== SCO2521 – Uncharacterized protein, Streptomyces coelicolor ==

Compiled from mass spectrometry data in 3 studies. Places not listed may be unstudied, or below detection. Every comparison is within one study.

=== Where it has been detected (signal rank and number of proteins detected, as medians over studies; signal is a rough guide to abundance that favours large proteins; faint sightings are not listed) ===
- cultured cells	no. 1100 of 2100 (3 studies, 1000 to 1300)

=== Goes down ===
- strain 2H1A vs wild type — Streptomyces coelicolor colonies grown on SFM agar — 2.4× (n=3)
- strain 2H1I vs wild type — Streptomyces coelicolor colonies grown on SFM agar — 3.7× (n=3)
- strain 8H1B vs wild type — Streptomyces coelicolor colonies grown on SFM agar — 3.1× (n=3)
- strain 9H1A vs wild type — Streptomyces coelicolor colonies grown on SFM agar — 5.9× (n=3)
- strain 9H1B vs wild type — Streptomyces coelicolor colonies grown on SFM agar — 2.9× (n=3)